## Methanococcus maripaludis MMP1509 – UPF0212 protein MMP1509 [P0CW69]

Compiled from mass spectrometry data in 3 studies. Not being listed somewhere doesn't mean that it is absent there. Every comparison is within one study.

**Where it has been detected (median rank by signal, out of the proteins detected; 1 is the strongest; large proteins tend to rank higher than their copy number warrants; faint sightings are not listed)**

cultured cells	#280 of 730 (3 studies, 200 to 360)
cultured cells (Methanococcus maripaludis with Desulfovibrio vulgaris)	#630 of 3000 (1 study)

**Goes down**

syntrophic coculture of Methanococcus maripaludis and Desulfovibrio vulgaris; HR2 coculture sample 300 vs ancestral coculture: 4.3-fold (n=5)
syntrophic coculture of Methanococcus maripaludis and Desulfovibrio vulgaris; HR2 coculture sample 1000 vs ancestral coculture: 5.1-fold (n=5)